# Rattus norvegicus Epm2aip1, EPM2A interacting protein 1 [F1M471]

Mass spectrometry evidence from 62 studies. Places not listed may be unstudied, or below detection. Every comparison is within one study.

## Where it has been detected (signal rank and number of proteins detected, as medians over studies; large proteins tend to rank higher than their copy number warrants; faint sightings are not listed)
• cortical neurons: no. 530 of 3300 (2 studies, 450 to 610)
• INS-1 cells: no. 740 of 5000 (1 study)
• cerebellum molecular layer: no. 910 of 5100 (1 study)
• frontal cortex: no. 1000 of 5800 (2 studies, 860 to 1200)
• cerebellar white matter: no. 1000 of 4900 (1 study)
• spinal cord: no. 1200 of 6700 (2 studies, 130 to 2300)
• neocortex: no. 960 of 3300 (1 study)
• medial prefrontal cortex: no. 1100 of 4500 (1 study)
• medial amygdala: no. 1100 of 4500 (1 study)
• INS-1E cells: no. 1400 of 6300 (2 studies, 1100 to 1700)
• hippocampus: no. 1200 of 4600 (8 studies, middle half 1200 to 1300)
• nucleus accumbens: no. 1500 of 5900 (2 studies, 690 to 2200)
• skeletal muscle: no. 1200 of 3400 (1 study)
• spinal dorsal horn: no. 860 of 1700 (1 study)
• left atrium: no. 1600 of 5600 (1 study)
• right atrium: no. 1600 of 5700 (1 study)
• RCS cells: no. 1300 of 3400 (1 study)
• heart: no. 1500 of 4300 (8 studies, middle half 1200 to 2000)
• primitive heart tube: no. 1900 of 7100 (1 study)
• heart left ventricle: no. 1400 of 3300 (4 studies, 330 to 1700)
• Sertoli cells: no. 1600 of 4400 (1 study)
• right ventricle: no. 1800 of 5300 (1 study)
• cardiomyocytes: no. 1600 of 4000 (3 studies, 1300 to 3100)
• astrocytes: no. 1500 of 3700 (1 study)
• spermatids: no. 1700 of 4200 (1 study)
• trigeminal ganglion: no. 1800 of 4800 (1 study)
• oligodendrocyte precursor cells: no. 1500 of 3400 (1 study)
• liver: no. 2000 of 5900 (2 studies, 1600 to 2400)
• left ventricle: no. 1900 of 5400 (1 study)
• lung: no. 2300 of 7600 (2 studies, 2300 to 2400)
• heart primordium: no. 2300 of 7200 (1 study)
• cardiac fibroblasts: no. 1400 of 2800 (1 study)
• brain: no. 1600 of 3300 (5 studies, 1000 to 2100)
• spermatocytes: no. 1900 of 4300 (1 study)
• PC12 cells: no. 1900 of 3900 (1 study)
• cochlea: no. 1400 of 2000 (1 study)
• cerebral cortex: no. 1900 of 3900 (1 study)
• kidney: no. 2600 of 7300 (3 studies, 2400 to 3300)
• neurointermediate lobe of pituitary: no. 3200 of 7400 (2 studies, 3100 to 3300)
• testis: no. 2900 of 5600 (1 study)
• prostate: no. 2500 of 3900 (1 study)
• kidney tubules: no. 3400 of 5900 (1 study)
• NR8383 cells: no. 3500 of 6000 (1 study)
• cultured neuronal cells: no. 3900 of 6300 (1 study)
• bone marrow mesenchymal stromal cells: no. 4600 of 7300 (1 study)

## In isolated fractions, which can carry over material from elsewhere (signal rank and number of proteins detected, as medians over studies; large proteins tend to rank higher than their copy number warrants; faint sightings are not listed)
• INS-1E cells, cytoplasm: no. 730 of 6800 (1 study)
• frontal cortex, synaptosomes: no. 1700 of 6700 (1 study)
• INS-1E cells, nucleus: no. 2300 of 9300 (1 study)

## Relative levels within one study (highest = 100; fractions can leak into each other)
• skeletal muscle 100, lung 43, kidney 36, testis 32
• fractions of INS-1E cells: cytoplasm 100, whole 44, nucleus 17, membranes 8

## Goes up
• 3 days of differentiation vs undifferentiated myoblasts [membrane-enriched fraction of rat L6 myoblast cell line differentiated into myotubes]: 1.4x (n=3)
• 7-day myotubes vs undifferentiated myoblasts [membrane-enriched fraction of rat L6 myoblast cell line differentiated into myotubes]: 1.4x (n=3)

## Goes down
• iE-DAP with CDX vs iE-DAP alone [rat alveolar macrophage NR8383 cells]: 1.6x (n=4)

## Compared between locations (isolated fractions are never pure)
• cytoplasm vs total lysate [Rattus norvegicus INS-1E cells]: 1.6x higher (n=3)
• membrane fraction vs total lysate [Rattus norvegicus INS-1E cells]: 6.7x lower (n=3)
• nucleus vs total lysate [Rattus norvegicus INS-1E cells]: 2.6x lower (n=3)
• leg muscle vs kidney [Rattus norvegicus]: 2.9x higher (n=4)